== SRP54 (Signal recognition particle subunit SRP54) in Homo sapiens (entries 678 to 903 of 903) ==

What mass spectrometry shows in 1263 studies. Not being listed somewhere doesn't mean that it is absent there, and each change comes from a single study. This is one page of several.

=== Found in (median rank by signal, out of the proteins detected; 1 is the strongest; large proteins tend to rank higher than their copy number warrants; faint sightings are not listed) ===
- heart left ventricle	#2700 of 6800 (2 studies, 1700 to 3700)
- JSQ-3 cells	#1900 of 3300 (1 study)
- temporal cortex	#2300 of 4800 (2 studies, 2100 to 2500)
- kidney organoids	#2200 of 4200 (1 study)
- brain	#2400 of 5100 (3 studies, 2000 to 3200)
- nasal epithelium ALI culture	#2200 of 4300 (1 study)
- Caki-1 cells	#1900 of 3400 (1 study)
- tonsil	#2400 of 5000 (1 study)
- nasal epithelium ALI culture (Homo sapiens with Severe acute respiratory syndrome coronavirus 2)	#2200 of 4300 (1 study)
- esophageal epithelium	#1700 of 2500 (1 study)
- mitral valve	#1800 of 3000 (1 study)
- mature monocyte-derived dendritic cells (Homo sapiens with human herpesvirus 1)	#2100 of 3800 (1 study)
- colon goblet cells	#2800 of 6800 (1 study)
- glioblastoma primary cells	#1900 of 3200 (1 study)
- OCI cells	#1900 of 2900 (1 study)
- skin	#2100 of 3700 (7 studies, 1200 to 2500)
- SK-N-SH cells	#2000 of 3300 (1 study)
- vertebra	#2700 of 5700 (1 study)
- HCT-15 cells	#2700 of 5900 (2 studies, 1300 to 4100)
- SW48 cells	#2000 of 3400 (1 study)
- IMR-32 cells	#2000 of 3200 (1 study)
- thyroid gland	#2200 of 4000 (1 study)
- pancreatic cancer cell lines	#2100 of 3500 (1 study)
- anterior lens capsule	#2600 of 5500 (1 study)
- brainstem organoids	#2000 of 3000 (1 study)
- cerebellum	#2100 of 3500 (2 studies, 2100 to 2200)
- skeletal muscle	#2400 of 4400 (4 studies, 690 to 2600)
- SCC61 cells	#2100 of 3300 (1 study)
- breast	#2900 of 6600 (2 studies, 1200 to 4600)
- glioblastoma tumor	#2000 of 3100 (1 study)
- colon organoids	#2100 of 3300 (3 studies, 1500 to 2300)
- left ventricle	#2700 of 5600 (4 studies, 2200 to 3600)
- adipose tissue mast cells	#2000 of 3000 (1 study)
- peripheral blood leukocytes	#2300 of 4100 (1 study)
- monocytes (Homo sapiens with Zika virus)	#2000 of 2800 (1 study)
- SK-N-SH cells (Homo sapiens with Japanese encephalitis virus)	#2100 of 3200 (1 study)
- HFF cells infected with parasites (Toxoplasma gondii with Homo sapiens)	#2400 of 4000 (1 study)
- right atrium	#2700 of 5200 (2 studies, 2400 to 3100)
- high-grade glioma	#2500 of 4600 (1 study)
- craniopharyngioma	#2300 of 3600 (1 study)
- sperm	#2700 of 5000 (4 studies, 1900 to 3300)
- transplanted colon organoids	#3100 of 6700 (1 study)
- olfactory bulb	#2200 of 3300 (1 study)
- kidney	#2600 of 4500 (3 studies, 2500 to 3600)
- carotid atherosclerotic plaque	#2600 of 4400 (1 study)
- KURAMOCHI cells	#2700 of 5100 (1 study)
- substantia nigra	#2700 of 5000 (2 studies, 2400 to 3100)
- bronchoalveolar lavage fluid	#2600 of 4600 (1 study)
- subcutaneous adipose tissue	#2700 of 4800 (2 studies, 2200 to 3300)
- premotor cortex	#2400 of 3700 (1 study)
- skin tumor	#3300 of 6500 (1 study)
- skull	#3000 of 5100 (1 study)
- femoral artery	#2500 of 3600 (1 study)
- myocardium	#3300 of 6000 (1 study)
- brainstem	#2800 of 4000 (1 study)
- vertebra bone marrow	#3200 of 5400 (1 study)
- entorhinal cortex	#3100 of 4800 (1 study)
- interventricular septum	#3300 of 5400 (1 study)
- pelvis	#3400 of 5400 (1 study)
- heart	#3000 of 4400 (1 study)
- perirhinal cortex	#3200 of 4900 (1 study)
- colorectal adenoma	#3400 of 5200 (2 studies, 3200 to 3500)

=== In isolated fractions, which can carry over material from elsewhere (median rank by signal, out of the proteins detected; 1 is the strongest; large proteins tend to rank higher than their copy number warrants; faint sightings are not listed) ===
- PC-3 cells, membranes	#210 of 4600 (1 study)
- fibroblasts, organelles	#350 of 6700 (1 study)
- fibroblasts, organelles (Homo sapiens with Murine respirovirus)	#390 of 6700 (1 study)
- fibroblasts, nucleus	#400 of 6600 (1 study)
- fibroblasts, nucleus (Homo sapiens with Murine respirovirus)	#460 of 6600 (1 study)
- K562 cells, NP-40-soluble fraction	#440 of 5400 (1 study)
- NCI-H358 cells in decellularized lung scaffold, extracellular matrix extract (Homo sapiens with Rattus norvegicus)	#370 of 3000 (1 study)
- fibroblasts, cytosol (Homo sapiens with Murine respirovirus)	#530 of 5900 (1 study)
- IMR-90 cells, insoluble fraction	#600 of 7300 (1 study)
- fibroblasts, cytosol	#560 of 6100 (1 study)
- HEK293F cells, microsomes	#460 of 3500 (1 study)
- pancreatic stellate cells, cell surface	#340 of 1800 (1 study)
- rhabdomyosarcoma cells, membranes	#550 of 4500 (1 study)
- K562 cells, lysosomal insoluble fraction	#500 of 3600 (1 study)
- MIA PaCa-2 cells, cell surface	#370 of 1300 (1 study)
- K562 cells, lysosomes	#660 of 3700 (1 study)
- HEK293 cells, soluble fraction	#740 of 4300 (1 study)
- hippocampus, lysis buffer extract	#840 of 4300 (1 study)
- HEK293 cells, cytosol	#770 of 3500 (1 study)
- Expi293F cells, extracellular vesicles	#710 of 2900 (1 study)
- HCT116 cells, nucleus	#650 of 2300 (1 study)
- hippocampus, RIPA buffer extract	#880 of 4200 (1 study)
- engineered vascular tissue, soluble extract	#1200 of 8100 (1 study)
- RPE1 cells, chromatin	#970 of 4600 (1 study)
- HEK293F cells, cytoplasm	#1100 of 5700 (1 study)
- Huh7 cells, cytoplasm	#1100 of 5700 (1 study)
- SHEP21N cells, membranes	#830 of 3200 (1 study)
- neuroblastoma xenograft, plasma membrane	#980 of 4400 (1 study)
- HEK293T cells, extracellular vesicles	#960 of 4200 (1 study)
- KE-37 cells, centrosomes	#820 of 3000 (1 study)
- pancreatic cancer cell lines, nucleus	#820 of 2800 (1 study)
- glioblastoma cells, mitochondria-associated membranes	#1400 of 7500 (1 study)
- engineered vascular tissue, ECM-enriched extract (guanidine)	#1400 of 7800 (1 study)
- naive pluripotent stem cells, chromatin	#1300 of 5600 (1 study)
- HEK293 cells, nucleoplasm	#1100 of 4000 (1 study)
- NGP cells, plasma membrane	#1400 of 5500 (1 study)
- retina, lysis buffer extract	#1200 of 4400 (1 study)
- foreskin fibroblasts, cytoplasm	#1500 of 5900 (1 study)
- A549 cells, early endosomes (Homo sapiens with Influenza A virus)	#1600 of 7400 (1 study)
- HBEC34-KT cells, culture medium	#1400 of 5000 (1 study)
- metastatic melanoma tissue, extracellular vesicles	#1500 of 6000 (1 study)
- NB-EBC1 cells, plasma membrane	#1500 of 5000 (1 study)
- A549 cells, late endosomes (Homo sapiens with Influenza A virus)	#1800 of 7200 (1 study)
- HEK293T cells, microsomes	#1800 of 6400 (1 study)

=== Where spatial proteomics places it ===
- dense cytosol	MRC-5 cells, fibroblasts

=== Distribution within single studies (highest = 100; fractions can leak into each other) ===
- MDA-MB-453 cells 100, MDA-MB-231 cells 73, SUM185PE cells 72, BT-549 cells 58, down to HCC2157 cells 46
- liver sinusoidal endothelial cells 100, hepatocytes 85, hepatic stellate cells 61, Kupffer cells 29
- SD-1 cells 100, UT-7 cells 87, OCI-AML5 cells 78, SET-2 cells 76, down to PLB-985 cells 29
- HFE cells 100, MKN cells 63, NUGC cells 49
- fractions of trophectoderm stem cells: whole 100, extracellular vesicles 45, nanovesicles 36
- HepG2 cells 100, PLC/PRF/5 cells 81, HuH-1 cells 80, HuH-6 cells 74, down to Hep3B cells 48
- SW1990 cells 100, AsPC-1 cells 80, HPAC cells 79, PANC-1 cells 62, down to Panc 10.05 cells 41
- HepG2 cells 100, PLC/PRF/5 cells 81, HuH-1 cells 81, Huh-6 cells 74, down to Hep3B cells 48
- NIH:OVCAR-3 cells 100, SK-OV-3 cells 85, JHOC-5 cells 82, ES-2 cells 79, down to KURAMOCHI cells 46
- fractions of HEK293T cells: whole 100, microsomes 74, REEP5-positive ER membrane vesicles 35
- fractions of MDA-MB-231 cells: small extracellular vesicles 100, blebbisomes 76, motile vesicles 63, large extracellular vesicles 48

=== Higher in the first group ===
- primary B cells isolated from human peripheral blood and cultured | EBV infection (2 days) vs uninfected | 1.3x (n=3)
- primary B cells isolated from human peripheral blood and cultured | EBV infection (4 days) vs uninfected | 1.6x (n=3)
- primary B cells isolated from human peripheral blood and cultured | EBV infection (7 days) vs uninfected | 1.8x (n=3)
- primary B cells isolated from human peripheral blood and cultured | EBV infection (14 days) vs uninfected | 1.9x (n=3)
- primary B cells isolated from human peripheral blood and cultured | EBV infection (28 days) vs uninfected | 1.8x (n=3)
- surgically resected breast tissue from patients with triple-negative breast cancer | triple-negative breast tumor vs matched adjacent non-tumor tissue | 2.4x (n=9)
- urea-soluble insoluble fraction of human HEK293 cells transfected with huntingtin exon 1 constructs | Httex1 72Q vs Httex1 16Q | 6.5x (n=3)
- urea-soluble insoluble fraction of human HEK293 cells transfected with huntingtin exon 1 constructs | Httex1 72Q-GFP vs GFP alone | 4.9x (n=3)
- human HEK293 cells | MVO26630 (AEP inhibitor, 24 h) vs untreated | 1.5x (n=3)
- human HEK293T cells | MG132 vs DMSO in complete medium | 1.5x (n=4)
- human HEK293T cells | MG132 vs DMSO in cysteine-free medium | 1.6x (n=4)
- infrarenal abdominal aorta tissue from human adults | aneurysm tissue without thrombus vs control aorta | 2.2x (n=5)
- fresh-frozen tumour tissue from patients with liver or bile duct cancers | hepatocellular carcinoma vs intrahepatic cholangiocarcinoma on normal liver | 1.7x (n=6)
- formalin-fixed paraffin-embedded liver tissue from patients with hepatocellular carcinoma | lymphocyte-rich hepatocellular carcinoma vs adjacent normal tissue | 1.6x (n=13)
- human SH-SY5Y neuroblastoma cells | retinoic acid in 3% FBS for 6 days vs undifferentiated | 1.5x (n=3)
- sonicate fluid from arthroplasty components removed at revision surgery from people | periprosthetic joint infection vs non-infectious arthroplasty failure | 1.6x (n=24)
- chromatin fraction of human U2OS cells | H2O2 (60 min) vs untreated | 1.5x (n=4)

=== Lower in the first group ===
- human 22Rv1 prostate cancer cells | long-term zinc treatment vs untreated | 1.6x (n=3)
- human 22Rv1 prostate cancer cells vs human RWPE-1 benign prostate epithelial cells | 22Rv1 prostate cancer cells vs benign RWPE-1 cells, both in MEM | 1.5x (n=3)
- human oocytes and preimplantation embryos from clinically discarded material | 2-cell embryo vs germinal vesicle oocyte | 6.4x (n=2)
- 10-week cortical organoids differentiated from human induced pluripotent stem cells vs human induced pluripotent stem cells (UCLiOO017-A-1 line) | cortical organoids (BrainPhys medium) vs undifferentiated iPSCs | 1.6x (n=3)
- microdissected parenchymal regions of pancreas from pancreatic ductal adenocarcinoma patients | neoplastic parenchyma vs histologically healthy acinar parenchyma | 3.4x (n=9)
- human induced pluripotent stem cells undergoing hepatogenic differentiation | day 20 of HC3X differentiation vs day 0 undifferentiated | 1.7x (n=4)
- human hiPSC-derived Ngn2-induced neurons vs human hiPSCs | Ngn2-induced neurons (18 days) vs hiPSCs | 1.5x (n=2)
- H9 human embryonic stem cells differentiating into induced neurons by NGN2 induction | day 4 vs day 0 of neuronal differentiation | 1.3x (n=2)
- H9 human embryonic stem cells differentiating into induced neurons by NGN2 induction | day 6 vs day 0 of neuronal differentiation | 1.4x (n=2)
- H9 human embryonic stem cells differentiating into induced neurons by NGN2 induction | day 8 vs day 0 of neuronal differentiation | 1.4x (n=2)
- H9 human embryonic stem cells differentiating into induced neurons by NGN2 induction | day 10 vs day 0 of neuronal differentiation | 1.4x (n=2)
- H9 human embryonic stem cells differentiating into induced neurons by NGN2 induction | day 12 vs day 0 of neuronal differentiation | 1.3x (n=2)
- human iPSC-derived NGN2-induced glial-free excitatory neurons (igNeurons) differentiated from iPSCs | 9 days of differentiation vs undifferentiated iPSCs | 2.7x (n=3)
- human iPSC-derived NGN2-induced glial-free excitatory neurons (igNeurons) differentiated from iPSCs | day 40 neurons vs undifferentiated iPSCs | 2.1x (n=3)
- human KOLF2.1J iPSCs differentiated into neurons in culture | day 7 of neuronal differentiation vs undifferentiated iPSCs | 1.6x (n=5)
- human KOLF2.1J iPSCs differentiated into neurons in culture | day 10 of neuronal differentiation vs undifferentiated iPSCs | 1.7x (n=5)
- human KOLF2.1J iPSCs differentiated into neurons in culture | day 14 of neuronal differentiation vs undifferentiated iPSCs | 1.8x (n=5)
- human KOLF2.1J iPSCs differentiated into neurons in culture | day 21 of neuronal differentiation vs undifferentiated iPSCs | 2.2x (n=5)
- human KOLF2.1J iPSCs differentiated into neurons in culture | day 28 of neuronal differentiation vs undifferentiated iPSCs | 2.4x (n=5)
- lysosomes isolated by Lyso-IP from human K562 CRISPRi cells (total lysosomal extract) | ATP6V1E1 knockdown vs non-targeting control | 1.3x (n=3)
- immune cell-depleted cell pellets (tumor, hepatocyte and stromal cells) from liver tissue of patients with hepatocellular carcinoma | hepatocellular carcinoma tumor vs adjacent non-tumorous liver | 1.6x (n=29)
- human MDA-MB-231 breast cancer cells | palbociclib (7 days) vs DMSO, in serum-containing medium | 1.4x (n=2)
- WHO grade I meningioma tumour tissue from patients | formalin-fixed paraffin-embedded vs fresh frozen preservation | 1.9x (n=8)
- formalin-fixed paraffin-embedded pancreas tissue from people | acinar cell carcinoma vs normal | 2.3x (n=9)
- formalin-fixed paraffin-embedded pancreas tissue from people | pancreatoblastoma vs normal | 3.7x (n=9)
- formalin-fixed paraffin-embedded pancreas tissue from people | pancreatic ductal adenocarcinoma vs normal | 3.6x (n=9)
- human PaTu-8902 pancreatic cancer cells | 500 nM brequinar (7 days) vs DMSO | 1.3x (n=3)
- human SEM B-cell acute lymphoblastic leukemia cells carrying an auxin-inducible degron on CTCF | CTCF degradation by IAA (48 h) vs untreated | 1.3x (n=3)
- human SH-SY5Y neuroblastoma cells | FT671 vs DMSO, undifferentiated | 1.6x (n=3)
- human SW620 colorectal cancer cells | oxaliplatin vs untreated, both with OGT knockdown | 6.3x (n=3)
- tissue-engineered human veins | reconditioning with whole blood vs decellularized | 1.4x (n=15)

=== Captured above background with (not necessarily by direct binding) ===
- anti-GFP pull-downs from human 293 cells | GFP-USP11(C318S) pull-down vs GFP alone | quantified only in USP11 C318S (n=3)
- RHBDL4 substrate-trap pull-downs from human cells | RHBDL4 Dap trap vs catalytically dead Ala RHBDL4 | quantified only in Dap trap (n=3)
- co-immunoprecipitates from transfected human cells | IL-23alpha co-IP vs empty vector, both UV-irradiated | 4.7x (n=3)
- streptavidin pull-downs of biotinylated proteins from human cells expressing TurboID constructs | TurboID-KCNK3 pull-down vs YFP or empty-vector control | 330x (n=4)
- streptavidin pull-downs of biotinylated proteins from cultured human epithelial cells expressing BioID2 constructs | BioID2-CRBN pull-down vs control | 5.6x (n=5)
- tagged-bait pull-downs from human Flp-In T-REx 293 cells | ADAR1 p150 EAA mutant bait vs GFP control bait, no interferon | 3.4x (n=3)
- immunoprecipitates from DSP-crosslinked human HCT116 cells | anti-PDZD8 immunoprecipitation vs no-antibody control | 2.7x (n=3)
- immunoprecipitates from DSP-crosslinked human HCT116 cells | anti-Protrudin immunoprecipitation vs no-antibody control | 5.9x (n=3)
- BirA*-FLAG bait BioID streptavidin pull-downs from human Flp-In T-REx 293 cells | Kir2.1 wild-type BioID vs transmembrane control BioID | 3.8x (n=3)
- BirA*-FLAG bait BioID streptavidin pull-downs from human Flp-In T-REx 293 cells | Kir2.1 Δ314-315 mutant BioID vs transmembrane control BioID | 15x (n=3)
- streptavidin pull-downs of biotinylated proteins from human HEK293 Flp-In T-REx cells carrying BirA*-FLAG-HDLBP | BirA*-FLAG-HDLBP induced (doxycycline) vs uninduced, both with biotin | quantified only in HDLBP BioID (n=2)
- streptavidin pull-downs of biotinylated proteins from human HEK293 Flp-In T-REx cells expressing FLAG-TurboID constructs | RNPS1 C-terminal deletion-TurboID vs NLS-TurboID control | quantified only in RNPS1 DelC (n=4)
- streptavidin pull-downs of biotinylated proteins from human HEK293 cells | TurboID-CFTR WT pull-down vs non-transfected cells | 29x (n=4)
- streptavidin pull-downs of biotinylated proteins from human HEK293 DPP9 knockout Flp-In T-REx cells | HA-miniTurboID-DPP9 S730A pull-down vs cells without bait, both with thapsigargin | 7.1x (n=2)
- streptavidin pull-downs of biotinylated proteins from human HEK293 Flp-In cells expressing TurboID-RNF10 vs streptavidin pull-downs of biotinylated proteins from human HEK293 Flp-In cells expressing TurboID-eGFP | TurboID-RNF10 (24 h) pull-down vs TurboID-eGFP (6 h induction) pull-down | 2.1x (n=3)
- antibody-guided proximity-labeling pull-downs from human HEK293T cells | anti-SSBP1 antibody vs control IgG | quantified only in SSBP1 antibody (n=3)
- antibody-guided proximity-labeling pull-downs from human HEK293T cells | anti-TOMM20 antibody vs control IgG | 9.3x (n=3)
- Strep-Tactin pull-downs from human HEK293T cell lysate | H1.2 pull-down vs empty beads | 91x (n=3)
- BioID2 streptavidin pull-downs from human HEK293T cells | BioID2-LRRK2 pull-down vs BioID2 tag alone | 5.9x (n=9)
- anti-FLAG pull-downs from human HEK293T cells co-expressing PLD3 and FICD | PLD3-FLAG pull-down vs untagged PLD3 control | quantified only in PLD3-FLAG bait (n=3)
- streptavidin pull-downs of biotinylated proteins from human HMC-1.2 mast cell leukemia cells expressing IRE1α-TurboID vs streptavidin pull-downs of biotinylated proteins from human HMC-1.2 mast cell leukemia cells expressing V5-TurboID | IRE1α-TurboID vs V5-TurboID control, both with DMSO | 3.9x (n=3)
- streptavidin pull-downs of biotinylated proteins from human HMC-1.2 mast cell leukemia cells expressing IRE1α-TurboID vs streptavidin pull-downs of biotinylated proteins from human HMC-1.2 mast cell leukemia cells expressing V5-TurboID | IRE1α-TurboID vs V5-TurboID control, both with tunicamycin | 4.5x (n=3)
- streptavidin pull-downs of biotinylated proteins from human HMC-1.2 mast cell leukemia cells expressing IRE1β-TurboID vs streptavidin pull-downs of biotinylated proteins from human HMC-1.2 mast cell leukemia cells expressing V5-TurboID | IRE1β-TurboID vs V5-TurboID control, both with DMSO | 2.3x (n=3)
- streptavidin pull-downs of biotinylated proteins from human HMC-1.2 mast cell leukemia cells expressing IRE1β-TurboID vs streptavidin pull-downs of biotinylated proteins from human HMC-1.2 mast cell leukemia cells expressing V5-TurboID | IRE1β-TurboID vs V5-TurboID control, both with tunicamycin | 2.3x (n=3)
- streptavidin pull-downs of biotinylated proteins from human Jurkat T cells | Kv1.3-TurboID fusion pull-down vs non-TurboID control pull-down | quantified only in Kv1.3-TurboID (n=3)
- streptavidin pull-downs of biotinylated proteins from human MCF7 cells | myc-BioID2-MAF short isoform pull-down vs myc-BioID2 alone | 5.8x (n=2)
- streptavidin pull-downs of biotinylated proteins from human MRC-5/hTERT lung fibroblasts expressing TurboID fusions | IFNAR1-TurboID vs Lyn11-GFP-TurboID, both with IFN-α2 for 20 min | 7.1x (n=3)
- streptavidin pull-downs of biotinylated proteins from human MRC-5/hTERT lung fibroblasts expressing TurboID fusions | IFNAR1-TurboID vs Lyn11-GFP-TurboID, both with IFN-α2 for 60 min | 6x (n=3)
- streptavidin pull-downs of biotinylated proteins from human MRC-5/hTERT lung fibroblasts expressing TurboID fusions | IFNAR2-TurboID vs Lyn11-GFP-TurboID, no IFN-α2 | 10x (n=3)
- streptavidin pull-downs of biotinylated proteins from human MRC-5/hTERT lung fibroblasts expressing TurboID fusions | IFNAR2-TurboID vs Lyn11-GFP-TurboID, both with IFN-α2 for 20 min | 29x (n=3)
- streptavidin pull-downs of biotinylated proteins from human MRC-5/hTERT lung fibroblasts expressing TurboID fusions | IFNAR2-TurboID vs Lyn11-GFP-TurboID, both with IFN-α2 for 60 min | 13x (n=3)
- streptavidin pull-downs from a human pancreatic cell line (KP4, Suit-2 or h6c7) expressing BirA* constructs | BirA*-KRasG12V pull-down vs BirA* alone, cells on plastic dishes | 7.6x (n=3)
- streptavidin pull-downs from human RCC4 clear cell renal carcinoma cells expressing TurboID fusions | HILPDA-TurboID pull-down vs NES-TurboID pull-down | 3.3x (n=2)
- pull-downs from nuclear and chromatin lysates of human THP-1 cells | CDK11 pull-down vs rabbit IgG, OTS964-treated cells | quantified only in CDK11 OTS964 (n=3)

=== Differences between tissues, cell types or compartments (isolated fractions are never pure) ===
- Homo sapiens cultured cells | nucleus vs cytoplasm in mock-infected cells | 3.6x lower (n=4)
- Homo sapiens | fibroblasts vs iPSCs | 1.3x higher (n=3)
- Homo sapiens foreskin fibroblasts | nuclear vs cytoplasmic fraction, mock-infected | 1.9x lower (n=3)
- Homo sapiens HEK293F cells | nuclear fraction vs cytoplasmic fraction | 3.8x lower (n=4)
- human HEK293T cells expressing cleavable epitope-tagged REEP5 | microsomes vs cell lysate | 1.4x lower (n=3)
- Homo sapiens | HepG2 cells vs PH5CH hepatocytes | 1.9x higher (n=3)
- Homo sapiens | KURAMOCHI vs NIHOVCAR3 cells | 2.1x lower (n=6)
- Homo sapiens | low-density vs normal-density neutrophils, both from G-CSF-treated donors | 2.4x higher (n=6)
- Homo sapiens | low-density vs normal-density neutrophils, both after surgery | 4.2x higher (n=4)
- extracellular vesicles from human MDA-MB-231 breast cancer cells | MoVes vs small EVs | 1.5x lower (n=3)
- human neural stem cells | nucleus vs whole cell input | 1.6x lower (n=4)
- human neural stem cells | nucleus vs cytosol | 1.7x lower (n=4)
- Homo sapiens | islets vs exocrine tissue, non-pregnant | 1.8x lower (n=6)
- Homo sapiens | PC3 vs 22RV1 cells, both vehicle controls in full medium | 3x higher (n=2)
- Homo sapiens | RKO cells vs iPSCs | 1.4x higher (n=3)
- Homo sapiens | SCC-25 cells vs HSC-6 cells | 2.2x higher (n=3)
- Homo sapiens trophectoderm stem cells | extruded nanovesicles vs whole cell lysate | 3.2x lower (n=5)
- Homo sapiens trophectoderm stem cells | extracellular vesicles vs whole cell lysate | 2x lower (n=6)

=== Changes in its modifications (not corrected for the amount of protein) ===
- K120 acetylation (P61011): human HAP1 cells | HDAC3 knockout with catalytically inactive HDAC3 vs wild type | 1.5x lower (n=3)
- K120 GlyGly(K) remnant of ubiquitin and ISG15 conjugation (P61011): lipid droplets isolated from oleic acid-treated, Mycobacterium tuberculosis-infected human THP-1 macrophages | ISG15 knockdown vs control | quantified only in Control (n=3)
- K398 GlyGly(K) remnant of ubiquitin and ISG15 conjugation (P61011): lipid droplets isolated from oleic acid-treated, Mycobacterium tuberculosis-infected human THP-1 macrophages | ISG15 knockdown vs control | quantified only in Control (n=3)
- K432 acetylation (P61011): human HAP1 cells | HDAC3 knockout with catalytically inactive HDAC3 vs wild type | 1.6x lower (n=3)
- S18 phosphorylation (P61011): human retinal pigment epithelial cells | USP7 inhibitor (2 h) vs untreated | 1.7x higher (n=3)
- S18 phosphorylation (P61011): human retinal pigment epithelial cells | USP7 inhibitor (4 h) vs untreated | 2.4x higher (n=2)
- S18 phosphorylation (P61011): human retinal pigment epithelial cells | okadaic acid vs untreated | 3.8x higher (n=3)
- T191 phosphorylation (P61011): human ML-1 cells | 10% serum (10 min) vs untreated | 1.7x lower (n=4)